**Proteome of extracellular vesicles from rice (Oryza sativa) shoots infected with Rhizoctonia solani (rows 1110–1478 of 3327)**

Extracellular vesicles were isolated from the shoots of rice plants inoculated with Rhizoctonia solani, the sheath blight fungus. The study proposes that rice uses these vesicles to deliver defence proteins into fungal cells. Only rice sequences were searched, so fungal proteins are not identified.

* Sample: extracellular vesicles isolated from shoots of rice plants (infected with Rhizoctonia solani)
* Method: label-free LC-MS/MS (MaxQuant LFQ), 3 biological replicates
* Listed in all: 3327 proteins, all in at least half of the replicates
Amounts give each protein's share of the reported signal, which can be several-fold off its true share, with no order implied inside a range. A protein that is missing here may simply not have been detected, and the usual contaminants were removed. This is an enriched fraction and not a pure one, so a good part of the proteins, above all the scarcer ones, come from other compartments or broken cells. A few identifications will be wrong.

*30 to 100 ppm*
* 4-coumarate--CoA ligase 3 (4CL3)
* Actin-2 (ACT2)
* Acireductone dioxygenase 2 (ARD2)
* Betaine aldehyde dehydrogenase 2 (BADH2)
* Beta-glucosidase 30 (BGLU30)
* Serine/threonine-protein phosphatase BSL2 homolog (BSL2)
* BURP domain-containing protein 16 (BURP16)
* Trans-cinnamate 4-monooxygenase (C4HL)
* Carbamoyl phosphate synthase arginine-specific large chain, chloroplastic (CARB)
* Catalase isozyme B (CATB)
* Calcineurin B-like protein 6 (CBL6)
* Chaperone protein ClpB2, chloroplastic (CLPB2)
* Coatomer subunit epsilon-1 (COPE1)
* Calcium-dependent protein kinase 24 (CPK24)
* Calcium-dependent protein kinase 5 (CPK5)
* Cold shock domain protein 1 (CSP1)
* Chaperone protein dnaJ A8, chloroplastic (DJA8/DJA7B/DJA7A)
* 4-alpha-glucanotransferase DPE2 (DPE2)
* non-specific serine/threonine protein kinase (DPK3)
* Eukaryotic initiation factor 4A-III homolog A (EIF4A3A/EIF4A3B)
* DnaJ protein ERDJ3B (ERDJ3B)
* Glutamate dehydrogenase 2, mitochondrial (GDH2)
* Germin-like protein 1-3 (GER8)
* Glycolate oxidase 5 (GLO5)
* Ferredoxin-dependent glutamate synthase, chloroplastic (GLU)
* Glutamate-1-semialdehyde 2,1-aminomutase, chloroplastic (GSA)
* glutathione transferase (GST)
* Porphobilinogen deaminase, chloroplastic (HEMC)
* Hypersensitive-induced response protein-like protein 2 (HIRL2)
* Plant intracellular Ras-group-related LRR protein 7 (IRL7)
* Kinesin-like protein KIN-14C (KIN14C)
* Ferredoxin--NADP reductase, leaf isozyme 2, chloroplastic (LFNR2)
* Expressed protein (LOC_Os03g01920)
* Os03g0124200 protein (LOC_Os03g03280)
* Os03g0124900 protein (LOC_Os03g03350)
* non-specific serine/threonine protein kinase (LOC_Os03g03410)
* Leucine-rich repeat transmembrane protein kinase 1, putative, expressed (LOC_Os03g08550)
* serine--tRNA ligase (LOC_Os03g10190)
* 50S ribosomal protein L15, chloroplast, putative, expressed (LOC_Os03g12020)
* Transmembrane 9 superfamily member (LOC_Os03g13380)
* 39 kDa EF-Hand containing protein, putative, expressed (LOC_Os03g14590)
* Os03g0266700 protein (LOC_Os03g16000)
* Os03g0300400 protein (LOC_Os03g18850)
* Expressed protein (LOC_Os03g19452)
* 14 kDa zinc-binding protein, putative, expressed (LOC_Os03g20630)
* Expressed protein (LOC_Os03g20860)
* Eukaryotic translation initiation factor 2 subunit beta (LOC_Os03g21550)
* ICE-like protease p20 domain containing protein, expressed (LOC_Os03g27190)
* Os03g0395300 protein (LOC_Os03g27800)
* Trafficking protein particle complex subunit (LOC_Os03g28400)
* ABC transporter family protein, expressed (LOC_Os03g32630)
* Endo-1,4-beta-xylanase, putative, expressed (LOC_Os03g47010)
* 30S ribosomal protein S13, putative, expressed (LOC_Os03g49710)
* Expressed protein (LOC_Os03g50070)
* Calcium load-activated calcium channel (LOC_Os03g51160)
* Emp24/gp25L/p24 family protein, expressed (LOC_Os03g53310)
* Malate dehydrogenase (LOC_Os03g56280)
* Inosine-5'-monophosphate dehydrogenase (LOC_Os03g56800)
* DnaJ protein, putative, expressed (LOC_Os03g57340)
* glucan endo-1,3-beta-D-glucosidase (LOC_Os03g57880)
* Multiple inositol polyphosphate phosphatase 1 (LOC_Os03g60370)
* 40S ribosomal protein S23, putative, expressed (LOC_Os03g60400)
* Expressed protein (LOC_Os03g60740)
* Os03g0823700 protein (LOC_Os03g60870)
* Ankyrin repeat domain protein 2, putative, expressed (LOC_Os03g63480)
* Expressed protein (LOC_Os03g64400)
* Hsp20/alpha crystallin family protein, expressed (LOC_Os10g07210)
* Expressed protein (LOC_Os10g31810)
* non-specific serine/threonine protein kinase (LOC_Os10g33040)
* Hydroxyproline-rich glycoprotein family protein, putative, expressed (LOC_Os10g35250)
* Os10g0508700 protein (LOC_Os10g36500)
* Glutathione S-transferase (LOC_Os10g38580)
* Os10g0534500 protein (LOC_Os10g39010)
* Eukaryotic translation initiation factor 3 subunit B (LOC_Os10g41960)
* NADH dehydrogenase [ubiquinone] 1 alpha subcomplex subunit 12 (LOC_Os10g42840)
* Leucine Rich Repeat family protein, expressed (LOC_Os11g01620)
* non-reducing end alpha-L-arabinofuranosidase (LOC_Os11g03730)
* Harpin-induced protein 1 containing protein, expressed (LOC_Os11g05860)
* Dirigent protein (LOC_Os11g07670)
* Os11g0222000 protein (LOC_Os11g11490)
* Os11g0240600 protein (LOC_Os11g13670)
* Mitochondrial carrier protein, expressed (LOC_Os11g24450)
* Os12g0105700 protein (LOC_Os12g01500)
* Dcp1-like decapping family protein, expressed (LOC_Os12g06020)
* Harpin-induced protein 1 containing protein (LOC_Os12g06210)
* Harpin-induced protein 1 containing protein, expressed (LOC_Os12g06220)
* Os12g0165000 protein (LOC_Os12g06810)
* Os12g0172500 protein (LOC_Os12g07450)
* Os12g0190200 protein (LOC_Os12g08830)
* 3-deoxy-8-phosphooctulonate synthase (LOC_Os12g10784)
* NADP-dependent oxidoreductase P2, putative, expressed (LOC_Os12g12580)
* 60 kDa chaperonin alpha subunit (LOC_Os12g17910)
* Os12g0538900 protein (LOC_Os12g35360)
* Os12g0541300 protein (LOC_Os12g35610)
* Phosphoinositide phospholipase C (LOC_Os12g37560)
* Prefoldin subunit 3 (LOC_Os12g37590)
* Os12g0564400 protein (LOC_Os12g37710)
* adenine phosphoribosyltransferase (LOC_Os12g39860)
* Membrane steroid-binding protein 2 (MSBP2)
* Peptide methionine sulfoxide reductase B5 (MSRB5)
* Probable protein NAP1 (NAP1)
* Thioredoxin reductase NTRB (NTRB)
* DnaJ protein family-like (OJ1081_B12.119)
* Os02g0104800 protein (OJA1212_C06.19)
* Acetyltransferase component of pyruvate dehydrogenase complex (OJA1212_C06.23)
* Protein RER1 (Os01g0106200)
* Os01g0110800 protein (Os01g0110800)
* Os01g0121700 protein (Os01g0121700)
* Os01g0133400 protein (Os01g0133400)
* Os01g0150000 protein (Os01g0150000)
* Carboxypeptidase (Os01g0158200)
* peroxidase (Os01g0172600)
* Os01g0173100 protein (Os01g0173100)
* Os01g0207400 protein (Os01g0207400)
* Os01g0214600 protein (Os01g0214600)
* Reticulon-like protein (Os01g0226300)
* Os01g0227300 protein (Os01g0227300)
* Os01g0228600 protein (Os01g0228600)
* Os01g0235400 protein (Os01g0235400)
* Cysteine proteinase inhibitor 12 (Os01g0270100)
* Os01g0290000 protein (Os01g0290000)
* Os01g0293900 protein (Os01g0293900)
* Os01g0300600 protein (Os01g0300600)
* Os01g0317800 protein (Os01g0317800)
* Dephospho-CoA kinase (Os01g0360600)
* asparagine--tRNA ligase (Os01g0372700)
* Os01g0559000 protein (Os01g0559000)
* Os01g0585300 protein (Os01g0585300)
* Os01g0588000 protein (Os01g0588000)
* Os01g0589800 protein (Os01g0589800)
* Os01g0695800 protein (Os01g0695800)
* Os01g0698000 protein (Os01g0698000)
* Reticulon-like protein (Os01g0736900)
* Os01g0748900 protein (Os01g0748900)
* 1,3-beta-glucan synthase (Os01g0754200)
* Os01g0769700 protein (Os01g0769700)
* beta-glucosidase (Os01g0771900)
* Alpha-1,4 glucan phosphorylase (Os01g0851700)
* Os01g0862300 protein (Os01g0862300)
* Os01g0883900 protein (Os01g0883900)
* phosphoribosylformylglycinamidine synthase (Os01g0888500)
* non-specific serine/threonine protein kinase (Os01g0929200)
* Os01g0937100 protein (Os01g0937100)
* S-formylglutathione hydrolase (Os01g0939700)
* Os01g0940800 protein (Os01g0940800)
* Os01g0947000 protein (Os01g0947000)
* beta-galactosidase (Os01g0952600)
* Probable NADPH:quinone oxidoreductase 1 (Os01g0953600)
* Os01g0974000 protein (Os01g0974000)
* glycerate dehydrogenase (Os02g0101500)
* Os02g0126600 protein (Os02g0126600)
* Small nuclear ribonucleoprotein E (Os02g0126700)
* Os02g0131100 protein (Os02g0131100)
* Cycloartenol synthase (Os02g0139700)
* Eukaryotic initiation factor 4A-3 (Os02g0146600)
* Os02g0150300 protein (Os02g0150300)
* lycopene beta-cyclase (Os02g0190600)
* Os02g0202500 protein (Os02g0202500)
* ADP,ATP carrier protein (Os02g0208100)
* Os02g0208900 protein (Os02g0208900)
* Putative coatomer subunit beta'-3 (Os02g0209000)
* Reticulon-like protein (Os02g0265900)
* Os02g0475300 protein (Os02g0475300)
* Os02g0502500 protein (Os02g0502500)
* Germin-like protein 2-4 (Os02g0532500)
* Cytochrome b-c1 complex subunit 6 (Os02g0541700)
* Os02g0596000 protein (Os02g0596000)
* Os02g0597800 protein (Os02g0597800)
* Mitochondrial proton/calcium exchanger protein (Os02g0608400)
* non-specific serine/threonine protein kinase (Os02g0608500)
* Thioredoxin M1, chloroplastic (Os02g0639900)
* Os02g0653800 protein (Os02g0653800)
* Glutathione peroxidase (Os02g0664000)
* Os02g0666600 protein (Os02g0666600)
* Os02g0690700 protein (Os02g0690700)
* Acetylornithine deacetylase (Os02g0690800)
* Os02g0712000 protein (Os02g0712000)
* Os02g0717100 protein (Os02g0717100)
* Os02g0731600 protein (Os02g0731600)
* Os02g0744000 protein (Os02g0744000)
* Os02g0750100 protein (Os02g0750100)
* Os02g0756800 protein (Os02g0756800)
* peptidylprolyl isomerase (Os02g0760300)
* 4-hydroxy-4-methyl-2-oxoglutarate aldolase (Os02g0762100)
* inorganic diphosphatase (Os02g0768600)
* Os02g0774300 protein (Os02g0774300)
* 20 kDa chaperonin, chloroplastic (Os02g0781400)
* Transmembrane 9 superfamily member (Os02g0797700)
* Os02g0815300 protein (Os02g0815300)
* Coatomer subunit gamma-1 (Os03g0227000)
* Os03g0246800 protein (Os03g0246800)
* Serine/threonine-protein phosphatase PP1 (Os03g0268000)
* Os03g0297800 protein (Os03g0297800)
* CASP-like protein 4B2 (Os03g0298300)
* Probable protein phosphatase 2C 33 (Os03g0301700)
* phospholipase D (Os03g0391400)
* Os03g0656100 protein (Os03g0656100)
* Protein CASP (Os03g0710900)
* Os03g0724300 protein (Os03g0724300)
* Os03g0750700 protein (Os03g0750700)
* Os03g0839100 protein (Os03g0839100)
* Os03g0858100 protein (Os03g0858100)
* Os04g0117900 protein (Os04g0117900)
* Elongation factor (Os04g0118400)
* Os04g0181100 protein (Os04g0181100)
* Os04g0337201 protein (Os04g0337201)
* Os04g0359100 protein (Os04g0359100)
* Os04g0372800 protein (Os04g0372800)
* Os04g0382300 protein (Os04g0382300)
* 2-oxoglutarate dehydrogenase, mitochondrial (Os04g0390000)
* Os04g0398300 protein (Os04g0398300)
* Os04g0434900 protein (Os04g0434900)
* Os04g0447600 protein (Os04g0447600)
* Os04g0483500 protein (Os04g0483500)
* adenine phosphoribosyltransferase (Os04g0504000)
* Os04g0507500 protein (Os04g0507500)
* Os04g0534400 protein (Os04g0534400)
* Thioredoxin-like protein CXXS1 (Os04g0629500)
* Os04g0642000 protein (Os04g0642000)
* Os04g0661900 protein (Os04g0661900)
* Os04g0662800 protein (Os04g0662800)
* Soluble inorganic pyrophosphatase (Os04g0687100)
* Peroxidase (Os04g0688500)
* Os04g0689900 protein (Os04g0689900)
* Os05g0103100 protein (Os05g0103100)
* ABC transporter G family member 5 (Os05g0120200)
* Os05g0123200 protein (Os05g0123200)
* Os05g0147500 protein (Os05g0147500)
* Os05g0345100 protein (Os05g0345100)
* Nascent polypeptide associated complex alpha chain (Os05g0373700)
* PRA1 family protein (Os05g0474400)
* phosphoglycerate mutase (2,3-diphosphoglycerate-independent) (Os05g0482700)
* Os05g0490100 protein (Os05g0490100)
* Os05g0494000 protein (Os05g0494000)
* Latex-abundant protein-like protein (Os05g0496500)
* Os05g0512600 protein (Os05g0512600)
* alpha,alpha-trehalose-phosphate synthase (UDP-forming) (Os05g0517200)
* Os05g0543400 protein (Os05g0543400)
* Os05g0564400 protein (Os05g0564400)
* Os05g0568900 protein (Os05g0568900)
* Ketol-acid reductoisomerase, chloroplastic (Os05g0573700)
* LEA5 (Os05g0584200)
* Os05g0589000 protein (Os05g0589000)
* Os06g0115100 protein (Os06g0115100)
* Os06g0130800 protein (Os06g0130800)
* Os06g0136000 protein (Os06g0136000)
* Os06g0160600 protein (Os06g0160600)
* Os06g0166900 protein (Os06g0166900)
* Proteasome subunit alpha type-4-2 (Os06g0167600/Os06g0177100/PAC1A)
* Os06g0173100 protein (Os06g0173100)
* RuvB-like helicase (Os06g0186900)
* Os06g0214850 protein (Os06g0214850)
* Os06g0216700 protein (Os06g0216700)
* Os06g0256300 protein (Os06g0256300)
* Os06g0258900 protein (Os06g0258900)
* Os06g0297700 protein (Os06g0297700)
* Os06g0334300 protein (Os06g0334300)
* Probable methionine--tRNA ligase (Os06g0508700)
* Phospholipase D (Os06g0604200)
* Os06g0644100 protein (Os06g0644100)
* isoleucine--tRNA ligase (Os06g0645400)
* Probable alpha-glucosidase Os06g0675700 (Os06g0675700)
* Os06g0711800 protein (Os06g0711800)
* Os06g0717900 protein (Os06g0717900)
* Os06g0719600 protein (Os06g0719600)
* HMG protein (Os06g0728000)
* Os07g0102300 protein (Os07g0102300)
* Os07g0124900 protein (Os07g0124900)
* peptidylprolyl isomerase (Os07g0133700)
* Os07g0151200 protein (Os07g0151200)
* Os07g0166700 protein (Os07g0166700)
* Os07g0187700 protein (Os07g0187700)
* Thioredoxin H2-1 (Os07g0190800)
* Os07g0195100 protein (Os07g0195100)
* Zeta-carotene desaturase (Os07g0204900)
* Os07g0222200 protein (Os07g0222200)
* Os07g0250501 protein (Os07g0250501)
* Os07g0250900 protein (Os07g0250900)
* Probable protein phosphatase 2C 62 (Os07g0507000)
* non-specific serine/threonine protein kinase (Os07g0535800)
* Os07g0537000 protein (Os07g0537000)
* isopentenyl-diphosphate Delta-isomerase (Os07g0546000)
* Os07g0548900 protein (Os07g0548900)
* Receptor-like serine/threonine-protein kinase (Os07g0551300)
* Os07g0558800 protein (Os07g0558800)
* Os07g0575900 protein (Os07g0575900)
* Os07g0597100 protein (Os07g0597100)
* Small nuclear ribonucleoprotein G (Os07g0608700)
* Os07g0609000 protein (Os07g0609000)
* non-specific serine/threonine protein kinase (Os07g0632800)
* Os07g0634200 protein (Os07g0634200)
* Xylulose kinase (Os07g0640200)
* Peroxidase (Os07g0694300)
* Os08g0110000 protein (Os08g0110000)
* Diacylglycerol kinase (Os08g0178700)
* Os08g0239300 protein (Os08g0239300)
* ACT domain-containing protein DS12, chloroplastic (Os08g0242700)
* Os08g0248900 protein (Os08g0248900)
* Os08g0276100 protein (Os08g0276100)
* GMP synthase [glutamine-hydrolyzing] (Os08g0326600)
* Uncharacterized protein Os08g0359500 (Os08g0359500)
* Ubiquitin receptor RAD23 (Os08g0430200)
* Os08g0504500 protein (Os08g0504500)
* Cytochrome b561 and DOMON domain-containing protein (Os08g0524200)
* peptidylprolyl isomerase (Os08g0541400)
* Os08g0545200 protein (Os08g0545200)
* Os08g0550100 protein (Os08g0550100)
* Auxin transport protein BIG (Os09g0247700)
* Os09g0267600 protein (Os09g0267600)
* phosphoenolpyruvate carboxylase (Os09g0315700)
* glucan endo-1,3-beta-D-glucosidase (Os09g0379900)
* Os09g0408000 protein (Os09g0408000)
* Os09g0425900 protein (Os09g0425900)
* S-acyltransferase (Os09g0508300)
* Pyruvate dehydrogenase E1 component subunit beta-2, mitochondrial (Os09g0509200)
* Os09g0513000 protein (Os09g0513000)
* Probable 6-phosphogluconolactonase 4, chloroplastic (Os09g0529100)
* Transmembrane 9 superfamily member (Os09g0557800)
* Os09g0572700 protein (Os09g0572700)
* Acylamino-acid-releasing enzyme 1 (Os10g0415600)
* Os10g0422075 protein (Os10g0422075)
* Os10g0492101 protein (Os10g0492101)
* Os10g0573800 protein (Os10g0573800)
* Os11g0116550 protein (Os11g0116550)
* Os11g0227000 protein (Os11g0227000)
* Os11g0646300 protein (Os11g0646300)
* 3'(2'),5'-bisphosphate nucleotidase (Os12g0183300)
* Beta-galactosidase 15 (Os12g0429200)
* Sulfurtransferase (Os12g0608600)
* 21D7 (Os21D7)
* OSJNBa0064D20.9 protein (OSJNBa0064D20.9)
* Dolichyl-diphosphooligosaccharide--protein glycosyltransferase subunit 1A (OST1A)
* Dolichyl-diphosphooligosaccharide--protein glycosyltransferase subunit 1B (OST1B)
* Os07g0674700 protein (P0618H09.15)
* Protein disulfide isomerase-like 1-5 (PDIL1-5)
* Protein disulfide isomerase-like 2-2 (PDIL2-2)
* ATP-dependent 6-phosphofructokinase (PFK)
* Probable inorganic phosphate transporter 1-8 (PHT1-8)
* protein-L-isoaspartate(D-aspartate) O-methyltransferase (PIMT1)
* Serine/threonine-protein phosphatase PP2A-2 catalytic subunit (PP2A2)
* Peroxidase (prx123)
* Peroxidase (prx29)
* Peroxidase (prx4)
* Peroxidase 1 (PRX74)
* Guanine nucleotide-binding protein subunit gamma 2 (RGG2)
* Large ribosomal subunit protein uL14c (rpl14)
* Large ribosomal subunit protein uL5c (RPL5)
* 26S proteasome non-ATPase regulatory subunit 4 homolog (RPN10)
* Small ribosomal subunit protein uS10 (RPS20)
* Small ribosomal subunit protein uS4c (rps4)
* Secretory carrier-associated membrane protein 5 (SCAMP5)
* Succinate dehydrogenase subunit 5, mitochondrial (SDH5)
* Succinate dehydrogenase subunit 6, mitochondrial (SDH6)
* Cycloartenol-C-24-methyltransferase 1 (Smt1-1)
* Sphingosine-1-phosphate lyase (SPL)
* Sucrose-phosphatase 2 (SPP2)
* Signal peptide peptidase-like 4 (SPPL4)
* Probable sucrose-phosphate synthase 4 (SPS4)
* Small ubiquitin-related modifier 1 (SUMO1)
* Protein TIC 62, chloroplastic (TIC62)
* Mitochondrial import inner membrane translocase subunit Tim13 (TIM13)
* Tubulin beta-2 chain (TUBB2)
* UDP-glucose 6-dehydrogenase 1 (UGD1)
* UDP-glucuronate decarboxylase (UXS-5)
* Mitochondrial outer membrane protein porin 4 (VDAC4)
* Mitochondrial outer membrane protein porin 6 (VDAC6)
* Membrane-associated protein VIPP1, chloroplastic (VIPP1)
* Villin-5 (VLN5)
* Receptor protein kinase WSS1 (WSS1)